== At1g01540 (Probable serine/threonine-protein kinase At1g01540) in Arabidopsis thaliana [Q3EDL4] ==

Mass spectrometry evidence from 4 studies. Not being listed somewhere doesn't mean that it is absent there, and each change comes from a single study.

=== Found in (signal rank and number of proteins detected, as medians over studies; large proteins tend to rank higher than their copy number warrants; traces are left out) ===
whole plant — #6700 of 10000 (1 study)

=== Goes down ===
whole seedlings of Arabidopsis thaliana Col-0 grown 3 days in the dark | 96 h white light vs 0 h (etiolated) | 13-fold (n=3)

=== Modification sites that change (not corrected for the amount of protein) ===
K95 ubiquitination (K-ε-GG) (Q3EDL4): 10-day-old Arabidopsis thaliana seedlings | dexamethasone (10 µM, 6 h, VND7 induction) vs mock, in VND7-VP16-GR line | 2-fold higher (n=4)
S103 phosphorylation (Q3EDL4): Arabidopsis thaliana suspension cell cultures | phosphate vs phosphate-starved | 2-fold lower (n=4)
S108 phosphorylation (Q3EDL4): Arabidopsis thaliana suspension cell cultures | phosphate vs phosphite | 4.6-fold lower (n=3)